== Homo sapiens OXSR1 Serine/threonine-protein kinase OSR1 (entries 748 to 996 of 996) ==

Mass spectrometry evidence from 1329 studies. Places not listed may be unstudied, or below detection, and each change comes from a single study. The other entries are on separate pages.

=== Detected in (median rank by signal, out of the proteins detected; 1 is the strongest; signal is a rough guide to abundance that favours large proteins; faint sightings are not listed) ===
  bone marrow mesenchymal stem cells [rank 2600 of 5500 (2 studies)]
  frontal cortex [rank 2100 of 3700 (3 studies, 1800 to 2500)]
  SNU-423 cells [rank 2900 of 6600 (1 study)]
  peripheral blood AML blasts [rank 2600 of 5500 (1 study)]
  bone marrow plasma cells [rank 2500 of 4900 (2 studies, 2400 to 2500)]
  SK-N-BE(2) cells (Homo sapiens with Human alphaherpesvirus 3) [rank 2700 of 5600 (1 study)]
  Caki-2 cells [rank 2000 of 3300 (1 study)]
  IMR-32 cells [rank 2000 of 3200 (1 study)]
  ES-2 cells [rank 2500 of 4800 (1 study)]
  diffuse intrinsic pontine glioma cells [rank 2100 of 3300 (1 study)]
  KURAMOCHI cells [rank 2600 of 5100 (1 study)]
  fibroblasts (Homo sapiens with Human betaherpesvirus 5) [rank 3000 of 6900 (1 study)]
  QBI-293 cells [rank 3000 of 7000 (1 study)]
  HSC-6 cells [rank 2100 of 3200 (1 study)]
  THP-1 cells (Homo sapiens with Mycobacterium marinum) [rank 2000 of 3100 (1 study)]
  nasal epithelium ALI culture [rank 2400 of 4300 (1 study)]
  SW48 cells [rank 2200 of 3400 (1 study)]
  brainstem organoids [rank 2000 of 3000 (1 study)]
  AC16 cells (Homo sapiens with Severe acute respiratory syndrome coronavirus 2) [rank 2500 of 4400 (1 study)]
  entorhinal cortex [rank 2600 of 4800 (1 study)]
  nasal epithelium ALI culture (Homo sapiens with Severe acute respiratory syndrome coronavirus 2) [rank 2500 of 4300 (1 study)]
  H1975 cells [rank 2100 of 3000 (1 study)]
  MFM223 and MDA-MB-231 cells [rank 3100 of 6900 (1 study)]
  pancreatic stellate cells [rank 2500 of 4200 (1 study)]
  pancreatic cancer cell lines [rank 2300 of 3500 (1 study)]
  occipital artery [rank 2500 of 4200 (1 study)]
  C3A cells [rank 2300 of 3400 (1 study)]
  hepatocyte-like cells [rank 2200 of 3300 (1 study)]
  honeycomb cyst airway [rank 2300 of 3500 (1 study)]
  spleen [rank 2200 of 3200 (1 study)]
  Hep3B2.1-7 cells [rank 3200 of 6600 (1 study)]
  N/TERT-1 keratinocytes [rank 3300 of 6900 (1 study)]
  HK-2 cells [rank 2700 of 4600 (2 studies, 2500 to 3000)]
  SU.86.86 cells [rank 3600 of 7900 (1 study)]
  CHME3 cells [rank 2500 of 3800 (1 study)]
  451Lu cells [rank 2600 of 4000 (1 study)]
  HFF cells infected with parasites (Toxoplasma gondii with Homo sapiens) [rank 2600 of 4000 (1 study)]
  HSMM-C3 cells [rank 2700 of 4100 (1 study)]
  CA1 region of hippocampus [rank 3000 of 5300 (1 study)]
  bile duct [rank 2800 of 4600 (1 study)]
  dentate gyrus [rank 2900 of 4900 (1 study)]
  hippocampus [rank 2700 of 4200 (3 studies, 2500 to 3000)]
  OV231 cells [rank 3600 of 7200 (1 study)]
  CaOV3 cells [rank 3100 of 5000 (1 study)]
  SK-N-BE(2)-C cells [rank 3000 of 4700 (1 study)]
  temporal artery [rank 2900 of 4200 (1 study)]

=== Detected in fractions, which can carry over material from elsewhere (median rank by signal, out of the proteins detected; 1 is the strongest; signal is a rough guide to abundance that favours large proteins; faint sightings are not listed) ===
  fetal cortex cerebroids, insoluble extracellular matrix fraction [rank 250 of 2500 (1 study)]
  MDA-MB-231 cells, cytosol [rank 540 of 4200 (1 study)]
  HT-1197 cells, amyloid fraction [rank 330 of 1500 (1 study)]
  IMR-90 cells, insoluble fraction [rank 730 of 7300 (1 study)]
  fetal cortex cerebroids, soluble ECM fraction [rank 460 of 2800 (1 study)]
  red blood cells, membranes [rank 290 of 1100 (1 study)]
  Jurkat cells, extracellular vesicles [rank 690 of 4600 (1 study)]
  HEK293F cells, cytoplasm [rank 840 of 5700 (1 study)]
  AMO-1 cells, cell surface [rank 650 of 3300 (2 studies, 610 to 700)]
  MDA-MB-231 cells, culture medium [rank 620 of 3000 (1 study)]
  vascular smooth muscle cells, extracellular vesicles [rank 710 of 3900 (1 study)]
  iPSC-derived cortical neurons, insoluble fraction [rank 660 of 3200 (1 study)]
  KE-37 cells, centrosomes [rank 680 of 3000 (1 study)]
  HEK293F cells, cytosol [rank 670 of 2900 (1 study)]
  brain white matter, myelin [rank 840 of 4600 (1 study)]
  myotubes, culture medium [rank 620 of 2500 (1 study)]
  K562 cells, NP-40-soluble fraction [rank 940 of 5400 (1 study)]
  MOLM-14 cells, extracellular vesicles [rank 680 of 2800 (1 study)]
  cerebral cortex, synaptoneurosomes [rank 980 of 5400 (1 study)]
  Expi293F cells, extracellular vesicles [rank 730 of 2900 (1 study)]
  MEG-01 cells, secretome [rank 660 of 2300 (1 study)]
  IMR-90 cells, soluble fraction [rank 1200 of 7100 (1 study)]
  BEAS-2B cells, cytoplasm [rank 880 of 3800 (1 study)]
  fibroblasts, cytosol (Homo sapiens with Murine respirovirus) [rank 1100 of 5900 (1 study)]
  fibroblasts, cytosol [rank 1100 of 6100 (1 study)]
  cerebral cortex, microvessels [rank 1200 of 6100 (1 study)]
  LAPC-4 cells, extracellular vesicles [rank 1200 of 5600 (1 study)]
  IMR-5 cells, plasma membrane [rank 1000 of 4500 (1 study)]
  MM.1S cells, cell surface [rank 850 of 2900 (1 study)]
  plasma cells, cell surface [rank 960 of 3500 (1 study)]
  NGP cells, plasma membrane [rank 1200 of 5500 (1 study)]
  neuroblastoma xenograft, plasma membrane [rank 1100 of 4300 (1 study)]
  foreskin fibroblasts, cytoplasm [rank 1300 of 5900 (1 study)]
  iPSC-derived astrocytes, extracellular vesicles (Homo sapiens with JC polyomavirus) [rank 1000 of 3600 (1 study)]
  BLaER1 cells, chromatin [rank 1200 of 4800 (1 study)]
  NBL-S cells, plasma membrane [rank 1300 of 4800 (1 study)]
  naive pluripotent stem cells, chromatin [rank 1400 of 5600 (1 study)]
  SH-SY5Y cells, plasma membrane [rank 1300 of 4600 (1 study)]
  LS1034 cells, culture medium [rank 1500 of 5700 (1 study)]
  iPSC-derived cardiac fibroblast matrix, decellularized extracellular matrix [rank 1600 of 5700 (1 study)]
  engineered vascular tissue, soluble extract [rank 2000 of 8100 (1 study)]

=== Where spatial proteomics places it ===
  cytosol [HEK293 cells, SGBS adipocytes, SGBS preadipocytes, THP-1 cells, iNeurons, iPSC-CMs, A549 cells]

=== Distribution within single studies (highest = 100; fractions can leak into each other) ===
  haematopoietic and lymphoid cancer cell lines 100, pleura cancer cell lines 85, stomach cancer cell lines 77, skin cancer cell lines 74, down to upper aerodigestive tract cancer cell lines 34
  SK-BR-3 cells 100, BT-549 cells 62, HCC1954 cells 55, MCF7 cells 48, down to HCC1187 cells 37
  MDA-MB-231 cells 100, BT-549 cells 80, HCC1599 cells 73, SUM185PE cells 66, down to MDA-MB-453 cells 42
  foreskin fibroblasts 100, embryoid bodies 59, induced pluripotent stem cells 50
  KOPN-8 cells cell surface 100, BV-173 cells cell surface 79, BEL-1 cells cell surface 64, TOM-1 cells cell surface 61, down to RS4;11 cells cell surface 14
  ME-1 cells 100, HEL92.1.7 cells 88, SET-2 cells 84, Kasumi-1 cells 83, down to THP-1 cells 40
  G-361 cells 100, RPMI-7951 cells 94, A375 cells 84, SH-4 cells 75, down to SK-MEL-1 cells 43
  RPMI-8402 cells 100, P12-ICHIKAWA cells 91, COG-LL-355h cells 90, COG-LL-332h cells 84, down to REH cells 21
  COR-L24 cells 100, TT cells 56, KYSE-270 cells 55, SU.86.86 cells 30
  Jurkat cells 100, SK-N-AS cells 40, HEK293T cells 35, CAL-33 cells 35
  RPE1 cells 100, U2OS cells 61, HEK293T cells 57, HCT116 cells 40
  SNU-182 cells 100, SNU-387 cells 85, Huh7 cells 83, HepG2 cells 76, down to Hep3B cells 40
  Jurkat cells 100, SK-MEL-147 cells 96, NCI-H1975 cells 94, SK-MEL-2 cells 81, down to A431 cells 32
  SW1990 cells 100, AsPC-1 cells 92, Panc 10.05 cells 77, HPAC cells 54, down to PANC-1 cells 53
  Jurkat cells 100, U2OS cells 39, K562 cells 33, LNCaP cells 33, down to HEK293 cells 11
  SNU-182 cells 100, SNU-387 cells 86, Huh7 cells 83, HepG2 cells 76, down to Hep3B cells 40
  OVSAHO cells 100, A2780 cells 80, NIH:OVCAR-3 cells 72, IGROV1 cells 66, down to SK-OV-3 cells 29
  fractions of neural stem cells: cytosol 100, whole 91, nucleus 25
  fractions of HEK293T cells: whole 100, microsomes 68, REEP5-positive ER membrane vesicles 50
  fractions of HEK293T cells: whole 100, microsomes 81, SEC61b-positive ER membrane vesicles 53
  fractions of MDA-MB-231 cells: small extracellular vesicles 100, motile vesicles 68, blebbisomes 57, large extracellular vesicles 27

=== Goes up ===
  7 days storage vs immediate processing, citrate tube [large extracellular vesicles isolated from blood plasma of healthy adults]: quantified only in Citrate 7 d (n=3)
  SARS-CoV-2 infection (24 h) vs mock [human Calu-3 cells]: 1.8-fold (n=3)
  day 43 vs day 0 of differentiation [human cerebral organoids derived from stem cells]: 1.5-fold (n=4)
  day 70 vs day 0 of differentiation [human cerebral organoids derived from stem cells]: 1.6-fold (n=4)
  day 120 vs day 0 of differentiation [human cerebral organoids derived from stem cells]: 1.3-fold (n=4)
  cortical organoids (IDMA medium) vs undifferentiated iPSCs [10-week cortical organoids differentiated from human induced pluripotent stem cells vs human induced pluripotent stem cells (UCLiOO017-A-1 line)]: 2.1-fold (n=3)
  cortical organoids (BrainPhys medium) vs undifferentiated iPSCs [10-week cortical organoids differentiated from human induced pluripotent stem cells vs human induced pluripotent stem cells (UCLiOO017-A-1 line)]: 2.1-fold (n=3)
  USP18 knockout vs wild type, both treated with IFN [human HAP1 cells]: 1.6-fold (n=3)
  gefitinib-resistant HCC827/GR vs parental HCC827 [human HCC827 lung adenocarcinoma cells]: 1.9-fold (n=3)
  14 days on 2D polystyrene vs day 0 [CD34-positive hematopoietic stem cells from mobilized peripheral blood of healthy donors, expanded in vitro]: 1.6-fold (n=4)
  14 days on 3D PDMS scaffolds vs day 0 [CD34-positive hematopoietic stem cells from mobilized peripheral blood of healthy donors, expanded in vitro]: 1.8-fold (n=4)
  HNF4A DNA-binding domain deletion vs wild type, at day 9 [hepatic progenitor cells (day 9 of differentiation) derived from human embryonic stem cells]: 2-fold (n=4)
  HNF4A DNA-binding domain deletion vs wild type, at day 16 [immature hepatocytes (day 16 of differentiation) derived from human embryonic stem cells]: 1.9-fold (n=4)
  25 µM mitragynine (24 h) vs DMSO vehicle [human HT-29 colorectal adenocarcinoma cells]: 1.8-fold (n=5)
  MERS-CoV infection (24 h) vs mock [human Huh7 hepatoma cells]: 1.5-fold (n=3)
  day 7 vs day 0 of differentiation [human imBMEP-A immortalized bone marrow erythroid progenitor cells]: 1.8-fold (n=8)
  Ngn2-induced neurons (18 days) vs hiPSCs [human hiPSC-derived Ngn2-induced neurons vs human hiPSCs]: 2.9-fold (n=2)
  day 2 vs day 0 of neuronal differentiation [H9 human embryonic stem cells differentiating into induced neurons by NGN2 induction]: 1.5-fold (n=2)
  day 4 vs day 0 of neuronal differentiation [H9 human embryonic stem cells differentiating into induced neurons by NGN2 induction]: 1.6-fold (n=2)
  day 6 vs day 0 of neuronal differentiation [H9 human embryonic stem cells differentiating into induced neurons by NGN2 induction]: 1.8-fold (n=2)
  day 8 vs day 0 of neuronal differentiation [H9 human embryonic stem cells differentiating into induced neurons by NGN2 induction]: 2.2-fold (n=2); this study has 2 more such comparisons
  9 days of differentiation vs undifferentiated iPSCs [human iPSC-derived NGN2-induced glial-free excitatory neurons (igNeurons) differentiated from iPSCs]: 2.3-fold (n=3)
  day 7 of neuronal induction vs undifferentiated iPSCs [human iPSC-derived cells carrying doxycycline-inducible NGN2, cultured feeder-free]: 2.5-fold (n=3)
  day 14 of neuronal induction vs undifferentiated iPSCs [human iPSC-derived cells carrying doxycycline-inducible NGN2, cultured feeder-free]: 2.5-fold (n=3)
  day 60 vs day 5 of maturation, cTnC D65A mutant [human iPSC-derived cardiomyocytes]: 1.8-fold (n=3)
  day 3 of neuronal differentiation vs undifferentiated iPSCs [human KOLF2.1J iPSCs differentiated into neurons in culture]: 1.8-fold (n=5)
  day 7 of neuronal differentiation vs undifferentiated iPSCs [human KOLF2.1J iPSCs differentiated into neurons in culture]: 2.1-fold (n=5)
  day 10 of neuronal differentiation vs undifferentiated iPSCs [human KOLF2.1J iPSCs differentiated into neurons in culture]: 2.4-fold (n=5)
  day 14 of neuronal differentiation vs undifferentiated iPSCs [human KOLF2.1J iPSCs differentiated into neurons in culture]: 2.5-fold (n=5); this study has 2 more such comparisons
  apical-out suspension culture vs Matrigel culture, both in differentiation medium for 6 days [human jejunal enteroids derived from adult stem cells]: 1.5-fold (n=4)
  ATP6V1E1 knockdown vs non-targeting control [lysosomes isolated by Lyso-IP from human K562 CRISPRi cells (total lysosomal extract)]: 1.6-fold (n=3)
  day 15 of differentiation vs day 0, wild type [human LUHMES cells differentiated towards neurons in culture]: 1.7-fold (n=3)
  STARD7 shRNA knockdown vs control shRNA [human MCF7 breast cancer cells]: 1.6-fold (n=3)
  long-term estrogen-deprived (LTED) vs parental, both serum-starved and unstimulated [human MCF7 breast cancer cells]: 1.7-fold (n=3)
  long-term estrogen-deprived (LTED) cells in their own estrogen-free medium vs parental cells in normal medium [human MCF7 breast cancer cells]: 1.8-fold (n=3)
  long-term estrogen deprivation vs parental regular medium [human MCF7 breast cancer cells]: 1.8-fold (n=3)
  palbociclib (7 days) vs DMSO, in serum-containing medium [human MDA-MB-231 breast cancer cells]: 1.4-fold (n=2)
  palbociclib (7 days) vs DMSO, serum-free medium for the last 24 h [human MDA-MB-231 breast cancer cells]: 1.4-fold (n=3)
  palbociclib (7 days) vs DMSO [serum-free culture medium of human MDA-MB-231 breast cancer cells]: 1.4-fold (n=3)
  PMA vs untreated [human MO3.13 oligodendroglial cell line]: 1.6-fold (n=3)
  IGF1 supplementation vs none, day 7 of differentiation [primary human myotubes differentiated in culture from skeletal muscle myoblasts in serum-free medium]: 1.5-fold (n=4)
  IGF1 supplementation vs none, day 8 of differentiation [primary human myotubes differentiated in culture from skeletal muscle myoblasts in serum-free medium]: 1.5-fold (n=4)
  IGF1 supplementation vs none, day 9 of differentiation [primary human myotubes differentiated in culture from skeletal muscle myoblasts in serum-free medium]: 1.6-fold (n=4)
  IGF1 supplementation vs none, day 10 of differentiation [primary human myotubes differentiated in culture from skeletal muscle myoblasts in serum-free medium]: 1.6-fold (n=4)
  day 10 vs day 1 of differentiation, with IGF1 [primary human myotubes differentiated in culture from skeletal muscle myoblasts in serum-free medium]: 2-fold (n=4)
  day 21 neural stem cells vs day 0 iPSCs [3D neural stem cell spheroids derived from human SBAD2 iPSCs by neural induction vs human SBAD2 induced pluripotent stem cells]: 1.8-fold (n=5)
  5 uM brequinar (7 days) vs DMSO [human PaTu-8902 pancreatic cancer cells]: 1.7-fold (n=3)
  periprosthetic joint infection vs non-infectious arthroplasty failure [sonicate fluid from arthroplasty components removed at revision surgery from people]: 1.7-fold (n=24)
  4 days vs 0 min of differentiation [human pluripotent stem cells differentiating into cerebral organoids]: 1.4-fold (n=4)
  8 days vs 0 min of differentiation [human pluripotent stem cells differentiating into cerebral organoids]: 1.6-fold (n=4)
  hypoxia vs normoxia, both at pH 7.4 [human SW1222 colorectal cancer cells]: 1.8-fold (n=3)
  hypoxia vs normoxia, both at pH 6.4 [human SW1222 colorectal cancer cells]: 1.7-fold (n=3)
  TNF plus cycloheximide (24 h) vs before treatment [culture supernatant of human THP-1 cells]: 6.8-fold (n=4)
  prostratin vs untreated [human U937 promonocytic cells]: 1.4-fold (n=3)
  1 mM glyoxal (48 h) vs untreated [primary human umbilical vein endothelial cells (HUVEC)]: 2.6-fold (n=4)
  reconditioning with whole blood vs decellularized [tissue-engineered human veins]: 7.5-fold (n=15)

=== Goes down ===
  ARDS vs healthy control [sorted CD14++CD16- classical blood monocytes of adults]: 6.5-fold (n=4)
  adipogenic differentiation (14 days) vs undifferentiated [human bone marrow-derived mesenchymal stromal cells expanded in culture]: 2.6-fold (n=5)
  60 days of differentiation vs undifferentiated stem cells [human neocortex-derived neuroepithelial stem cell cultures]: 3-fold (n=3)
  90 days of differentiation vs undifferentiated stem cells [human neocortex-derived neuroepithelial stem cell cultures]: 2.2-fold (n=3)
  120 days of differentiation vs undifferentiated stem cells [human neocortex-derived neuroepithelial stem cell cultures]: 3.1-fold (n=2)
  cysteine-free medium vs complete medium (24 h) [human HEK293T cells]: 1.8-fold (n=4)
  MG132 vs DMSO in cysteine-free medium [human HEK293T cells]: 1.6-fold (n=4)
  miR-940 overexpression vs control pre-miR transfection [human HT-1080 fibrosarcoma cells]: 2-fold (n=4)
  day 7 of differentiation vs day 0 iPSCs [human Ff-I01 iPSCs differentiated into hepatocyte-like cells in 2D culture]: 1.7-fold (n=3)
  day 9 of differentiation vs day 0 iPSCs [human Ff-I01 iPSCs differentiated into hepatocyte-like cells in 2D culture]: 1.6-fold (n=3)
  day 11 of differentiation vs day 0 iPSCs [human Ff-I01 iPSCs differentiated into hepatocyte-like cells in 2D culture]: 1.9-fold (n=3)
  day 13 of differentiation vs day 0 iPSCs [human Ff-I01 iPSCs differentiated into hepatocyte-like cells in 2D culture]: 2.3-fold (n=3); this study has 2 more such comparisons
  apalutamide-resistant vs parental [human LNCaP prostate cancer cells grown as 3D organoids in matrix]: 1.8-fold (n=4)
  100 nM crenolanib vs DMSO control [extracellular vesicles secreted by human MOLM-14 acute myeloid leukemia cells]: 2.1-fold (n=3)
  10 nM crenolanib plus 50 nM HPI-1 vs DMSO control [extracellular vesicles secreted by human MOLM-14 acute myeloid leukemia cells]: 2.8-fold (n=3)
  signet ring carcinoma cells vs non-cancerous epithelial cells [laser-microdissected cells from formalin-fixed prostate tissue of a patient with signet ring cell carcinoma]: 2.2-fold (n=3)
  retinoic acid (7 days) vs vehicle [human SH-SY5Y neuroblastoma cells]: 1.9-fold (n=3)
  primary ciliary dyskinesia vs cystic fibrosis before therapy [sputum of adults and adolescents]: 1.6-fold (n=29)
  H2O2 (60 min) vs untreated [chromatin fraction of human U2OS cells]: 1.5-fold (n=4)
  TBXT-inhibiting DARPin D4 vs control DARPin E3_5, both with non-targeting sgRNA [human UM-Chor1 chordoma cells expressing Cas9]: 1.5-fold (n=3)

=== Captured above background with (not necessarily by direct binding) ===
  FLAG-AK2 pull-down vs empty vector pull-down, both SDA crosslinked in cells [anti-FLAG pull-downs from human 293 cells transfected with FLAG-AK2 vs anti-FLAG pull-downs from human 293 cells transfected with empty vector]: 2.3-fold (n=3)
  BirA*-GR pull-down vs BirA* alone, both vehicle-treated [BioID streptavidin pull-downs of BirA*-GR from human Flp-In T-REx 293 cells vs streptavidin pull-downs of BirA* control from human Flp-In T-REx 293 cells]: 35-fold (n=2)
  AGT-Mi-expressing cells vs untransfected cells, anti-AGT pull-down [anti-AGT immunoprecipitates from human HEK293 cells]: 2.1-fold (n=3)
  MIA40-Strep pull-down vs mock control pull-down [Strep pull-downs from human HEK Flp-In T-REx cells expressing MIA40-Strep vs Strep pull-downs from human HEK Flp-In T-REx cells expressing no bait (mock)]: quantified only in MIA40-Strep (n=8)
  AIFM1-HA pull-down vs mock [anti-HA pull-downs from human HEK293T AIFM1 knockout cells]: quantified only in AIFM1-HA (n=4)
  MFN2 pull-down vs IgG control pull-down, in wild-type cells [anti-MFN2 immunoprecipitations from human MShef11 embryonic stem cells vs anti-IgG control immunoprecipitations from human MShef11 embryonic stem cells]: 2.1-fold (n=3)

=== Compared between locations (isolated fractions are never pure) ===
  nucleus vs cytosol, resting cells [Homo sapiens CD4+ T cells]: 4.6-fold lower (n=3)
  membrane/organelle fraction vs cytosol, resting cells [Homo sapiens CD4+ T cells]: 3.6-fold lower (n=3)
  epithelium overlying fibroblastic foci vs IPF alveoli [laser-capture microdissected formalin-fixed lung tissue from humans]: 3.4-fold lower (n=11)
  FOXJ1-positive vs FOXJ1-negative epithelium [laser-microdissected epithelial cells from human fallopian tube lesions and high-grade serous carcinoma]: 1.7-fold lower (n=25)
  fibroblastic foci vs IPF alveoli [laser-capture microdissected formalin-fixed lung tissue from humans]: 2.6-fold lower (n=12)
  fibroblasts vs iPSCs [Homo sapiens]: 2-fold higher (n=3)
  nuclear vs cytoplasmic fraction, mock-infected [Homo sapiens foreskin fibroblasts]: 5.7-fold lower (n=3)
  nuclear fraction vs cytoplasmic fraction [Homo sapiens HEK293F cells]: 5.9-fold lower (n=4)
  microsomes vs cell lysate [human HEK293T cells expressing cleavable epitope-tagged REEP5]: 1.5-fold lower (n=3)
  HepG2 cells vs PH5CH hepatocytes [Homo sapiens]: 1.6-fold higher (n=3)
  neurites vs somata, wild-type ZNF804A [Homo sapiens iPSC-derived cortical neurons]: 1.6-fold higher (n=5)
  100,000 g pellet vs 10,000 g pellet [extracellular vesicles from conditioned medium of human Jurkat cells]: 1.6-fold higher (n=3)
  KURAMOCHI vs OVSAHO cells [Homo sapiens]: 1.8-fold lower (n=6)
  nucleus vs whole cell input [human neural stem cells]: 3.2-fold lower (n=4)
  nucleus vs cytosol [human neural stem cells]: 3.8-fold lower (n=4)
  hSYN1::dTomato+ neurons vs SOX2::EGFP+ progenitors at day 120 [Homo sapiens]: 1.3-fold higher (n=3)
  PC3 vs 22RV1 cells, both vehicle controls in full medium [Homo sapiens]: 1.6-fold higher (n=2)
  SCC-25 cells vs HSC-6 cells [Homo sapiens]: 1.8-fold higher (n=3)
  small extracellular vesicles vs cell lysate [human SW480 colorectal cancer cells]: 1.9-fold higher (n=3)
  large extracellular vesicles vs cell lysate [human SW480 colorectal cancer cells]: 1.7-fold higher (n=3)
  small membrane-bound remnants vs cell lysate [human SW480 colorectal cancer cells]: 2.8-fold higher (n=3)
  small membrane-bound remnants vs cell lysate [human SW620 colorectal cancer cells]: 1.7-fold higher (n=3)
  fibroblast-like synoviocytes vs mesenchymal stromal cells [Homo sapiens]: 1.6-fold lower (n=5)
  extracellular vesicles vs whole cell lysate [Homo sapiens trophectoderm stem cells]: 1.6-fold higher (n=6)

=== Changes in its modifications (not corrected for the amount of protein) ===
  K52 acetylation (O95747): HDAC3 knockout with catalytically inactive HDAC3 vs wild type [human HAP1 cells]: 1.4-fold lower (n=3)
  S324 phosphorylation (O95747): Salmonella infection (2 h) vs uninfected [human HCT116 cells]: 1.9-fold higher (n=3)
  S324 and/or S325 phosphorylation (O95747): CT45 siRNA vs control siRNA, untreated [human 59M ovarian cancer cells]: 1.5-fold lower (n=4)
  S324 and/or S325 phosphorylation (O95747): CT45 siRNA vs control siRNA, carboplatin [human 59M ovarian cancer cells]: 14-fold lower (n=4)
  S325 phosphorylation (O95747): Salmonella infection (2 h) vs uninfected [human HCT116 cells]: 1.8-fold higher (n=3)
  S339 phosphorylation (O95747): cardiac progenitor cell EVs (30 min) vs PBS [human HMEC-1 microvascular endothelial cells]: 1.8-fold lower (n=3)
  S339 phosphorylation (O95747): differentiated adipocytes (solvent) vs preadipocytes [differentiated human SGBS adipocytes at day 12 vs human SGBS preadipocytes]: 1.9-fold higher (n=4)
  S339 phosphorylation (O95747): 8 days vs 0 min of differentiation [human pluripotent stem cells differentiating into cerebral organoids]: 1.4-fold higher (n=4)
  S339 phosphorylation (O95747): MRTX1257 (72 h) vs DMSO [human SW837 colorectal cancer cells]: 1.8-fold lower (n=4)
  S359 phosphorylation (O95747): 10% serum (10 min) vs untreated [human DLD-1 cells]: 2.2-fold higher (n=4)
  S359 phosphorylation (O95747): Salmonella infection (30 min) vs uninfected [human HCT116 cells]: 2.8-fold higher (n=3)
  S359 phosphorylation (O95747): Salmonella infection (2 h) vs uninfected [human HCT116 cells]: 2.2-fold higher (n=3)
  S359 phosphorylation (O95747): MRTX1257 (24 h) vs DMSO [human MIA PaCa-2 pancreatic cancer cells]: 1.5-fold lower (n=4)
  S359 phosphorylation (O95747): 10% serum (10 min) vs untreated [human ML-1 cells]: 2.2-fold higher (n=4)
  S422 phosphorylation (O95747): vvDD-IL2 vaccinia virus infection vs mock [human PANC-1 pancreatic carcinoma cells]: 3-fold higher (n=4)
  S425 phosphorylation (O95747): SARS-CoV-2 infection (24 h) vs mock [human A549-ACE2 cells]: 1.9-fold higher (n=3)
  S425 phosphorylation (O95747): vvDD-IL2 vaccinia virus infection vs mock [human PANC-1 pancreatic carcinoma cells]: 1.6-fold higher (n=4)
  S427 phosphorylation (O95747): carboplatin vs untreated, control siRNA [human 59M ovarian cancer cells]: 1.9-fold higher (n=4)
  S427 phosphorylation (O95747): SARS-CoV-2 infection (24 h) vs mock [human A549-ACE2 cells]: 3.1-fold higher (n=3)
  S427 phosphorylation (O95747): monkeypox virus infection (12 h) vs mock [human foreskin fibroblast HFF-1 cells]: 2.4-fold higher (n=5)
  S427 phosphorylation (O95747): monkeypox virus infection (24 h) vs mock [human foreskin fibroblast HFF-1 cells]: 15-fold higher (n=5)
  S427 phosphorylation (O95747): cisplatin for 24 h vs untreated, V5 control cells [human OVCAR5 ovarian cancer cells]: 2.5-fold higher (n=4)
  S427 phosphorylation (O95747): cisplatin for 24 h vs untreated, V5-CT45 cells [human OVCAR5 ovarian cancer cells]: 8.3-fold higher (n=4)
  S427 phosphorylation (O95747): vvDD-IL2 vaccinia virus infection vs mock [human PANC-1 pancreatic carcinoma cells]: 1.9-fold higher (n=4)
  S427 phosphorylation (O95747): USP7 inhibitor (2 h) vs untreated [human retinal pigment epithelial cells]: 1.4-fold higher (n=3)
  S427 phosphorylation (O95747): USP7 inhibitor (4 h) vs untreated [human retinal pigment epithelial cells]: 1.4-fold higher (n=2)
  T185 phosphorylation (O95747): 10% serum (10 min) vs untreated [human BT-474 cells]: 90-fold lower (n=4)
  T185 phosphorylation (O95747): 10% serum (10 min) vs untreated [human cardiac myocytes (HCM) in culture]: 4-fold lower (n=4)
  T185 phosphorylation (O95747): 10% serum (10 min) vs untreated [human DLD-1 cells]: 5.3-fold lower (n=4)
  T185 phosphorylation (O95747): 10% serum (10 min) vs untreated [human ML-1 cells]: 1.9-fold higher (n=4)
  T310 phosphorylation (O95747): 18 nM carfilzomib (24 h) vs DMSO [human MM.1S multiple myeloma cells]: 3.9-fold higher (n=3)
  T310 phosphorylation (O95747): USP7 inhibitor (2 h) vs untreated [human retinal pigment epithelial cells]: 1.5-fold higher (n=3)
  T310 phosphorylation (O95747): USP7 inhibitor (4 h) vs untreated [human retinal pigment epithelial cells]: 3-fold higher (n=2)
  T331 phosphorylation (O95747): differentiated adipocytes (solvent) vs preadipocytes [differentiated human SGBS adipocytes at day 12 vs human SGBS preadipocytes]: quantified only in solvent (n=4)